Title: DYNC2LI1, Cytoplasmic dynein 2 light intermediate chain 1, Homo sapiens [Q8TCX1]

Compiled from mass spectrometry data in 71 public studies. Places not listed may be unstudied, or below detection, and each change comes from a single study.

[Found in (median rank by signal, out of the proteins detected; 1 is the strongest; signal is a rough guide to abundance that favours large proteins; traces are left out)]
  nasal epithelium ALI culture; rank 2200 of 4300 (1 study)
  nasal epithelium ALI culture (Homo sapiens with Severe acute respiratory syndrome coronavirus 2); rank 2300 of 4300 (1 study)
  BE(2)-C cells; rank 3300 of 7400 (1 study)
  mesenchymal stem cells; rank 3200 of 6300 (1 study)
  Hs 578T cells; rank 3300 of 5500 (1 study)
  HEK293T cells; rank 4500 of 7800 (11 studies, middle half 3900 to 4900)
  22Rv1 cells; rank 4400 of 7300 (1 study)
  HEK293 cells; rank 4400 of 7400 (8 studies, middle half 3600 to 5000)
  retinal pigment epithelium; rank 4400 of 7100 (1 study)
  MCF-7 cells; rank 4000 of 6000 (2 studies, 3800 to 4300)
  U2OS cells; rank 4300 of 6700 (1 study)
  Flp-In 293 cells; rank 4700 of 7700 (1 study)
  IMR-90 cells; rank 5300 of 8800 (1 study)
  hESC-derived organoids; rank 4800 of 7200 (1 study)
  cultured breast cell line; rank 4800 of 6900 (1 study)
  MEL202 R625G-DEG cells; rank 5200 of 7900 (1 study)
  embryonic stem cells; rank 5700 of 9200 (2 studies, 5100 to 6200)
  HEK293 Flp-In cells; rank 5500 of 8400 (1 study)
  293T cells (Homo sapiens with Severe acute respiratory syndrome coronavirus 2); rank 5200 of 7600 (1 study)
  293T cells; rank 5200 of 7600 (1 study)
  induced pluripotent stem cells; rank 5400 of 8000 (3 studies, 5400 to 6300)
  COR-L24 cells; rank 5600 of 8500 (1 study)
  SH-SY5Y cells; rank 5800 of 8900 (4 studies, 5200 to 6000)
  HMC3 cells; rank 5600 of 8200 (1 study)
  T-REx-293 cells; rank 6000 of 8900 (1 study)
  embryoid bodies; rank 6500 of 9500 (1 study)
  Merkel cell carcinoma xenograft tumor (Homo sapiens with Mus musculus); rank 7300 of 11000 (1 study)
  iPSC-derived cardiomyocytes; rank 7500 of 11000 (1 study)

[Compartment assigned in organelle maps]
  cytosol; NCI-H727 cells

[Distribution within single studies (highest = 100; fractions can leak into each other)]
  pleura cancer cell lines 100, bone cancer cell lines 67, kidney cancer cell lines 66, autonomic ganglia cancer cell lines 63, down to liver cancer cell lines 35
  LCC2 cells 100, SK-BR-3 cells 74, MCF7 cells 70, HCC1569 cells 70, down to HCC70 cells 44
  T47D cells 100, HCC1419 cells 75, CAL-51 cells 68, MDA-MB-157 cells 67, down to SUM149PT cells 33
  MOLT-14 cells 100, MHH-CALL-2 cells 74, BE-13 cells 68, PF-382 cells 61, down to P30-OHKUBO cells 8
  HEK293T cells 100, RPE1 cells 45, U2OS cells 31, HCT116 cells 22
  HEK293 cells 100, K562 cells 20, GAMG cells 4, RKO cells 2, down to Jurkat cells 1

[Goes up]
  EBV infection (4 days) vs uninfected [primary B cells isolated from human peripheral blood and cultured]: 1.8-fold (n=3)
  EBV infection (28 days) vs uninfected [primary B cells isolated from human peripheral blood and cultured]: 2.2-fold (n=3)
  FBL knockdown vs scrambled control, 96 h [cultured human cells]: 1.5-fold (n=3)
  embryoid body differentiation vs undifferentiated stem cells [embryoid bodies differentiated from human H9 embryonic stem cells vs human H9 embryonic stem cells]: 1.6-fold (n=3)
  TGFB1 (10 ng/mL, 48 h) vs untreated [human HCCLM3 hepatocellular carcinoma cells]: 1.7-fold (n=3)
  replicative senescent vs proliferative [NP-40-insoluble fraction of human IMR90 lung fibroblasts]: 1.6-fold (n=4)
  replicative senescent vs proliferative [NP-40-soluble fraction of human IMR90 lung fibroblasts]: 1.5-fold (n=4)
  replicative senescent vs proliferative [total lysate of human IMR90 lung fibroblasts]: 1.5-fold (n=4)
  serum starvation (0.01% FBS, 1 day) vs complete medium [proliferative early-passage human IMR90 lung fibroblasts]: 1.7-fold (n=3)
  Ngn2-induced neurons (18 days) vs hiPSCs [human hiPSC-derived Ngn2-induced neurons vs human hiPSCs]: 12-fold (n=2)
  day 7 of neuronal induction vs undifferentiated iPSCs [human iPSC-derived cells carrying doxycycline-inducible NGN2, cultured feeder-free]: 1.6-fold (n=3)
  day 14 of neuronal induction vs undifferentiated iPSCs [human iPSC-derived cells carrying doxycycline-inducible NGN2, cultured feeder-free]: 1.7-fold (n=3)
  iPSC 201B7 vs parental dermal fibroblasts [human induced pluripotent stem cells 201B7 vs human dermal fibroblasts HDF1388 in culture]: 1.5-fold (n=3)
  chronic BRAF-inhibitor resistant vs parental, both DMSO-treated [human K029A melanoma cells]: 1.5-fold (n=3)

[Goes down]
  riboflavin-deficient vs 1 µM riboflavin medium, 144 h [human A375 melanoma cells]: 1.6-fold (n=5)
  alpha variant SARS-CoV-2 (3 days) vs not infected [human Calu-3 lung adenocarcinoma cells]: 1.4-fold (n=3)
  ancestral SARS-CoV-2 (7 days) vs UV-inactivated ancestral virus [human Calu-3 lung adenocarcinoma cells]: 1.4-fold (n=3)
  ancestral SARS-CoV-2 (7 days) vs not infected [human Calu-3 lung adenocarcinoma cells]: 1.4-fold (n=3)
  alpha variant SARS-CoV-2 (7 days) vs not infected [human Calu-3 lung adenocarcinoma cells]: 1.6-fold (n=3)
  invasive carcinoma vs FOXJ1-negative epithelium [laser-microdissected epithelial cells from human fallopian tube lesions and high-grade serous carcinoma]: 2.5-fold (n=6)
  CB039 (24 h) vs DMSO [human HCT-116 colon cancer cells]: quantified only in DMSO (n=4)
  hypoxia (1% O2, 1 week) vs normoxia (21% O2) [human HEK293 wild-type cells]: 2.2-fold (n=3)
  chronic heat stress 39 °C for 4 days vs 37 °C, Hsp90α knockout [human HEK293T cells]: 2.8-fold (n=3)
  MLN4924 vs DMSO in complete medium [human HEK293T cells]: 2.6-fold (n=4)
  DMAG-17 (3 days) vs untreated [proliferative early-passage human IMR90 lung fibroblasts]: 2.2-fold (n=3)
  day 7 of differentiation vs day 0 iPSCs [human Ff-I01 iPSCs differentiated into hepatocyte-like cells in 2D culture]: 1.8-fold (n=3)
  day 11 of differentiation vs day 0 iPSCs [human Ff-I01 iPSCs differentiated into hepatocyte-like cells in 2D culture]: 1.5-fold (n=3)
  day 13 of differentiation vs day 0 iPSCs [human Ff-I01 iPSCs differentiated into hepatocyte-like cells in 2D culture]: 2.4-fold (n=3)
  day 17 of differentiation vs day 0 iPSCs [human Ff-I01 iPSCs differentiated into hepatocyte-like cells in 2D culture]: 9.6-fold (n=2)
  day 21 of differentiation vs day 0 iPSCs [human Ff-I01 iPSCs differentiated into hepatocyte-like cells in 2D culture]: 5.5-fold (n=3)
  compound T (48 h) vs DMSO [human LNCaP cells]: 2.3-fold (n=3)
  hydroxychloroquine vs water control [human MIA PaCa-2 pancreatic cancer cells]: quantified only in control (n=3)
  IFN-γ (48 h) vs no IFN-γ, both with PTP4A1 siRNA [human NCI-H1944 lung adenocarcinoma cells]: 1.6-fold (n=3)
  10 µM TCBPS vs DMSO (8 days) [in vitro differentiated human SGBS adipocytes]: 1.7-fold (n=4)
  heterozygous USP7 knockout vs wild type, undifferentiated [human SH-SY5Y neuroblastoma cells]: 3.8-fold (n=3)

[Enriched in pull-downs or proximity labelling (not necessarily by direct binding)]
  E326K GCase pull-down vs empty vector control [anti-FLAG pull-downs from human Flp-In T-REx HEK293 cells inducibly expressing V5-FLAG-tagged GCase or empty vector]: 7.5-fold (n=2)
  L444P GCase pull-down vs empty vector control [anti-FLAG pull-downs from human Flp-In T-REx HEK293 cells inducibly expressing V5-FLAG-tagged GCase or empty vector]: 7.7-fold (n=2)
  BioID-Myc-EYA4 pull-down vs BioID-Myc alone [streptavidin pull-downs of biotinylated proteins from human HEK293T cells expressing BioID-Myc constructs]: 9.1-fold (n=4)
  VPS72 antibody IP vs GFP antibody IP [native mononucleosome chromatin immunoprecipitates from human HEK293T cells]: quantified only in VPS72 IP (n=2)
  GFP-WDR34 full-length pull-down vs GFP alone [anti-GFP pull-downs from human hTERT-RPE1 WDR34-knockout cells stably expressing GFP-tagged proteins]: 9-fold (n=2)
  GFP-WDR34-Q158* pull-down vs GFP alone [anti-GFP pull-downs from human hTERT-RPE1 WDR34-knockout cells stably expressing GFP-tagged proteins]: 2.5-fold (n=2)
  GFP-WDR34 wild type pull-down vs GFP alone [GFP-trap pull-downs from human RPE1 WDR34-knockout cells stably expressing GFP-tagged proteins, after DSP cross-linking]: 8.8-fold (n=3)
  GFP-WDR34 wild type pull-down vs GFP alone [GFP-Trap pull-downs from human RPE1 WDR34 knockout cells stably expressing GFP-tagged proteins]: 4.6-fold (n=2)

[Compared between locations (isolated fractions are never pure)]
  FOXJ1-positive vs FOXJ1-negative epithelium [laser-microdissected epithelial cells from human fallopian tube lesions and high-grade serous carcinoma]: 2.6-fold higher (n=25)